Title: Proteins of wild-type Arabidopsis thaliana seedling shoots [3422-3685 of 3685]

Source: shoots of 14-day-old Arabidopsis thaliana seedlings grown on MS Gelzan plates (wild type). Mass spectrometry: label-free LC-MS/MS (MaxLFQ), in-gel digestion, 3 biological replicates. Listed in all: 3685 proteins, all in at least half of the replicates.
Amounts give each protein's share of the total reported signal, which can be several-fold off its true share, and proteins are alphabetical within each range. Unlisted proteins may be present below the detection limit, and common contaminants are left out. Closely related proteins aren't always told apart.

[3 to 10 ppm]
5-formyltetrahydrofolate cyclo-ligase, mitochondrial (5FCL); Butanoate--CoA ligase AAE1 (AAE1); Protein ACTIVITY OF BC1 COMPLEX KINASE 7, chloroplastic (ABC1K7); ABC transporter B family member 29, chloroplastic (ABCB29); ABC transporter G family member 22 (ABCG22); Putative peroxisomal acyl-coenzyme A oxidase 1.2 (ACX1.2); Acyl-coenzyme A oxidase 2, peroxisomal (ACX2); PHD finger protein ALFIN-LIKE 2 (AL2); armadillo repeat only 2 (ARO2); Probable serine/threonine-protein kinase At1g01540 (At1g01540); Nitroreductase family protein (At1g02020); 1-aminocyclopropane-1-carboxylate oxidase homolog 2 (At1g06640); AT1G14820 protein (At1g14820); Alpha/beta hydrolase family protein (At1g15060); At1g19690 (At1g19690); Sporulation-specific protein (At1g22060); At1g29320 (At1g29320); FAM91 carboxy-terminus protein (At1g35220); Uncharacterized protein At1g36050 (At1g36050); RanBP2-type domain-containing protein (At1g48570); Uncharacterized protein (At1g56423); Peptidase C15, pyroglutamyl peptidase I-like protein (At1g56700).
Probable disease resistance protein At1g62630 (At1g62630); At1g65020 (At1g65020); Probable choline kinase 2 (At1g74320); At2g03640 (At2g03640); Thioredoxin domain-containing protein 9 homolog (At2g18990); Zinc finger FYVE domain protein (At2g25730); Uncharacterized protein At2g26210 (At2g26210); Zinc finger CCCH domain-containing protein 24 (At2g28450); S-adenosyl-L-methionine-dependent methyltransferases superfamily protein (At2g31740); DNA topoisomerase 3-beta (At2g32000); Berberine bridge enzyme-like 16 (At2g34810); DExH-box ATP-dependent RNA helicase DExH1 (At2g35920); Uncharacterized protein At2g38710 (At2g38710); Uncharacterized protein At2g46560 (At2g46560); Zinc finger CCCH domain-containing protein 32 (At2g47850); Methyltransferase type 12 domain-containing protein (At3g05100); Haloacid dehalogenase-like hydrolase (HAD) superfamily protein (At3g10970); C18orf8 (At3g12010); Uncharacterized protein (At3g12590); Uncharacterized protein At3g18230 (At3g18230); AP-5 complex subunit beta-like protein (At3g19870); E3 ubiquitin-protein ligase RING1-like (At3g19950).
At3g22210 (At3g22210); HAT transposon superfamily (At3g22220); SLH domain protein (At3g25680); Transducin/WD40 repeat-like superfamily protein (At3g45620); Uncharacterized protein (At3g45630); Glycosyl hydrolase family protein (At3g47000); (thale cress) hypothetical protein (At3g47610); Probable Ufm1-specific protease (At3g48380); Deoxyhypusine hydroxylase (At3g58180); Probable methyltransferase PMT15 (At4g00750); Uncharacterized protein AT4g01210 (At4g01210); NAD(P)-binding Rossmann-fold superfamily protein (At4g09750); Maspardin (At4g12230); Uncharacterized protein (At4g16180); RNA pseudouridine synthase 6, chloroplastic (At4g21770); Protein kinase domain-containing protein (At4g24100); Manganese-dependent ADP-ribose/CDP-alcohol diphosphatase (At4g24730); Sucrase-like protein (At4g26620); DDB1- and CUL4-associated factor 13 (At4g28450); (thale cress) hypothetical protein (At4g29480); At4g34150 (At4g34150); Small ribosomal subunit protein mL103 (rPPR7) (At4g36680).
HXXXD-type acyl-transferase family protein (At5g02890); Ribosome biogenesis protein NSA2 homolog (At5g06360); (thale cress) hypothetical protein (At5g14120); Uncharacterized protein At5g15610 (At5g15610); (thale cress) hypothetical protein (At5g15680); At5g24260 (At5g24260); Crooked neck protein, putative / cell cycle protein (At5g41770); Thioredoxin-like protein Clot (At5g42850); 2-oxoglutarate (2OG) and Fe(II)-dependent oxygenase superfamily protein (At5g48020); Large ribosomal subunit protein bL9c (At5g53070); Protein ecdysoneless homolog (At5g65490); exocyst subunit exo70 family protein D2 (ATEXO70D2); Ubiquitin-like modifier-activating enzyme atg7 (ATG7); tRNA methyltransferase 4e (AtTRM4e); NEDD8-activating enzyme E1 regulatory subunit AXL (AXL1); Serine/threonine protein phosphatase 2A regulatory subunit B''alpha (B''ALPHA); Beta-amylase 6 (BAM6); Beta-galactosidase 4 (BGAL4); Beta-glucosidase 21 (BGLU21); BRCA1/BRCA2-containing complex 36 homolog A (BRCC36A); Protein BRASSINOSTEROID INSENSITIVE 1 (BRI1); Callose synthase 4 (CALS4).
Cytochrome b5 isoform A (CB5-A); Protein CDC73 homolog (CDC73); Cyclin-dependent kinase C-2 (CDKC-2); Cyclin-dependent kinase F-1 (CDKF-1); Phosphatidate cytidylyltransferase 2 (CDS2); Histone H3-like centromeric protein CENH3 (CENH3); CRM-domain containing factor CFM3B, chloroplastic (CFM3B); Protein CONSERVED IN THE GREEN LINEAGE AND DIATOMS 27, chloroplastic (CGLD27); Casein kinase 1-like protein 3 (CKL3); Dephospho-CoA kinase (COAE); Conserved oligomeric Golgi complex subunit 7 (COG7); Coilin (COIL); COUMARIN SYNTHASE (COSY); Chromophore lyase CRL, chloroplastic (CRL); CTP synthase 3 (CTPS3); Peptidyl-prolyl cis-trans isomerase CYP18-2 (CYP18-2); Cytochrome c-2 (CYTC-2); Dolichyl-diphosphooligosaccharide--protein glycosyltransferase subunit DAD1 (DAD1); 4-hydroxy-tetrahydrodipicolinate reductase 2, chloroplastic (DAPB2); DEFECTIVE EMBRYO AND MERISTEMS 2 (DEM2); Diacylglycerol kinase 3 (DGK3); Diacylglycerol kinase 5 (DGK5).
DJ-1 protein homolog E (DJ1E); Phragmoplastin DRP1B (DRP1B); Phosphoacetylglucosamine mutase (DRT101); DWARF AND YELLOW 1 (DY1); YTH domain-containing protein ECT1 (ECT1); evolutionarily conserved C-terminal region 6 (ECT6); embryo sac development arrest 7 (EDA7); Elongator complex protein 1 (ELP1); Sugar transporter ERD6 (ERD6); Protein FORGETTER 1 (FGT1); Formin-like protein 7 (FH7); FIP1[V]-like protein (FIPS5); Peptidyl-prolyl cis-trans isomerase FKBP53 (FKBP53); ATP-dependent zinc metalloprotease FTSH 4, mitochondrial (FTSH4); Small ribosomal subunit protein mS75 (GCD1); Glycolipid transfer protein 1 (GLTP1); ARF guanine-nucleotide exchange factor GNOM (GN); (DL)-glycerol-3-phosphatase 2 (GPP2); Transcription factor GTE4 (GTE4); Omega-hydroxypalmitate O-feruloyl transferase (HHT1); HIKESHI-like, HIKESHI-LIKE PROTEIN1 (HLP1); HMG-Y-related protein A (HMGA).
Homocysteine S-methyltransferase 2 (HMT-2); WD40 repeat-containing protein HOS15 (HOS15); HYPOXIA RESPONSE UNKNOWN PROTEIN 26 (HUP26); HYCCIN 2 (HYC2); Importin subunit alpha-6 (IMPA6); tRNA dimethylallyltransferase 9 (IPT9); Isoamylase 1, chloroplastic (ISA1); ISTL1; Jacalin-related lectin 4 (JAL4); Protein KAKU4 (KAKU4); Kinesin-like protein KIN-14M (KIN14M); La-related protein 1C (LARP1C); Long chain base biosynthesis protein 1 (LCB1); Lysine-specific histone demethylase 1 homolog 1 (LDL1); Lipoxygenase 3, chloroplastic (LOX3); Lipoxygenase 6, chloroplastic (LOX6); Microtubule-associated protein 70-1 (MAP70.1); DNA replication licensing factor MCM6 (MCM6); Mediator of RNA polymerase II transcription subunit 16 (MED16); Monogalactosyldiacylglycerol synthase 1, chloroplastic (MGD1); Monooxygenase 2 (MO2); Transportin MOS14 (MOS14).
MUSTANG 7 (MUG7); External alternative NAD(P)H-ubiquinone oxidoreductase B2, mitochondrial (NDB2); Zinc finger CCCH domain-containing protein 19 (NERD); Small ribosomal subunit protein mS77 (rPPR2) (NFD5); NF-X1-type zinc finger protein NFXL1 (NFXL1); NSP (nuclear shuttle protein)-interacting GTPase (NIG); DExH-box ATP-dependent RNA helicase DExH2 (NIH); rRNA (cytosine-C(5))-methyltransferase NOP2C (NOP2C); DNA-directed RNA polymerase I subunit 1 (NRPA1); DNA-directed RNA polymerase I subunit 2 (NRPA2); Protein NTM1-like 9 (NTL9); Nuclear pore complex protein NUP50B (NUP50B); Nuclear pore complex protein NUP96 (NUP96); OVARIAN TUMOR DOMAIN-containing deubiquitinating enzyme 5 (OTU5); Proteasome activator subunit 4 (PA200); Phosphatidate phosphatase PAH1 (PAH1); Protein PAM71-homolog, chloroplastic (PAM71-HL); Very-long-chain (3R)-3-hydroxyacyl-CoA dehydratase PASTICCINO 2 (PAS2); Protein S-acyltransferase 24 (PAT24); Pentatricopeptide repeat-containing protein At2g15690, mitochondrial (PCMP-H66); Pyruvate decarboxylase 2 (PDC2); Pyruvate dehydrogenase E1 component subunit beta-2, chloroplastic (PDH-E1 BETA).
Pyridoxal 5'-phosphate synthase-like subunit PDX1.2 (PDX12); Peroxidase 17 (PER17); Peroxidase 3 (PER3); Peroxisomal ATPase PEX1 (PEX1); Peroxisomal membrane protein 11C (PEX11C); Prefoldin subunit 5 (PFD5); ATP-dependent 6-phosphofructokinase 5, chloroplastic (PFK5); Peroxisomal and mitochondrial division factor 1 (PMD1); Pectinesterase 31 (PME31); Probable pectinesterase/pectinesterase inhibitor 35 (PME35); DNA polymerase delta small subunit (POLD2); Phosphoenolpyruvate carboxylase 3 (PPC3); PLASTICITY OF ROSETTE TO NITROGEN 1 (PROTON1); E3 ubiquitin-protein ligase PRT6 (PRT6); U-box domain-containing protein 4 (PUB4); Vesicle-associated protein 2-2 (PVA22); RAF-like MAPKKK 28 (RAF28); Ferredoxin--NADP reductase, root isozyme 2, chloroplastic (RFNR2); Ribonuclease E/G-like protein, chloroplastic (RNE); Replication protein A 32 kDa subunit A (RPA2A); Large ribosomal subunit protein uL30z (RPL7A); Small ribosomal subunit protein uS12m (RPS12).
rRNA biogenesis protein RRP5 (RRP5); Serine/arginine-rich splicing factor RS2Z32 (RS2Z32); Small ribosomal subunit biogenesis GTPase RsgA 1, mitochondrial (rsgA); Serine carboxypeptidase-like 29 (SCPL29); EMBRYO DEFECTIVE 140 (SEAP1); Protein translocase subunit SECA2, chloroplastic (SECA2); 24-methylenesterol C-methyltransferase 3 (SMT3); Probable sucrose-phosphate synthase 2 (SPS2); Signal recognition particle 19 kDa protein (SRP19); Rhodanese-like domain-containing protein 8, chloroplastic (STR8); Sucrose transport protein SUC2 (SUC2); Sucrose synthase 6 (SUS6); Putative ribosomal large subunit pseudouridine synthase SVR1, chloroplastic (SVR1); Tubulin-folding cofactor D (TFCD); Transcription initiation factor IIB-2 (TFIIB2); Bifunctional dihydrofolate reductase-thymidylate synthase 1 (THY-1); Transmembrane 9 superfamily member 11 (TMN11); Trans-Golgi network-localized SYP41-interacting protein 1 (TNO1); Tetraspanin-20 (TOM2AH1); Topless-related protein 1 (TPR1); Probable alpha,alpha-trehalose-phosphate synthase [UDP-forming] 11 (TPS11); Probable alpha,alpha-trehalose-phosphate synthase [UDP-forming] 9 (TPS9).
TRAPPC5; tRNA (carboxymethyluridine(34)-5-O)-methyltransferase (TRM9); Trafficking protein particle complex II-specific subunit 120 homolog (TRS120); S-adenosyl-L-methionine-dependent tRNA 4-demethylwyosine synthase (TYW1); U2 small nuclear ribonucleoprotein A' (U2A'); Oligouridylate-binding protein 1A (UBP1A); Oligouridylate-binding protein 1B (UBP1B); Ubiquitin carboxyl-terminal hydrolase 2 (UBP2); Polyubiquitin 8 (UBQ8); UDP-glycosyltransferase 72B3 (UGT72B3); Protein VASCULAR ASSOCIATED DEATH 1, chloroplastic (VAD1); VIN3-like protein 2 (VIL2); Vacuolar protein sorting-associated protein 35C (VPS35C); Vacuolar protein sorting-associated protein 45 homolog (VPS45); Vacuolar protein sorting-associated protein 51 homolog (VPS51); Protein WVD2-like 5 (WDL5); Myosin-5 (XI-1); 5'-3' exoribonuclease 4 (XRN4); Xyloglucan endotransglucosylase/hydrolase protein 15 (XTH15); Xyloglucan endotransglucosylase/hydrolase protein 22 (XTH22); Zinc finger CCCH domain-containing protein 63 (ZFWD2); Zinc-finger homeodomain protein 1 (ZHD1).

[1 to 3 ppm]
F7A19.25 protein (At1g14170); At1g24050/T23E23_11 (At1g24050); GDSL esterase/lipase At1g28600 (At1g28600); Putative transferase At4g12130, mitochondrial (At4g12130); (thale cress) hypothetical protein (At5g09270); Ribosomal protein L31 (At5g55125); Zinc finger CCCH domain-containing protein 67 (At5g63260); Histone-lysine N-methyltransferase ATXR2 (ATXR2); Probable beta-D-xylosidase 2 (BXL2); Mitochondrial fission protein ELM1 (ELM1); GBF-interacting protein 1 (GIP1); Trihelix transcription factor GTL1 (GTL1); Histone deacetylase 5 (HDA5); Probable beta-1,4-xylosyltransferase IRX10L (IRX10L); Mediator of RNA polymerase II transcription subunit 14 (MED14); NUCLEOPORIN 82 (NUP82); Peroxisomal ATPase PEX6 (PEX6); E3 ubiquitin-protein ligase RGLG4 (RGLG4); Protein RST1 (RST1); tetratricopeptide repeat 8 (TPR8); Dual specificity protein kinase YAK1 homolog (YAK1).

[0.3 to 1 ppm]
Protein transport protein Sec61 subunit beta (At2g45070).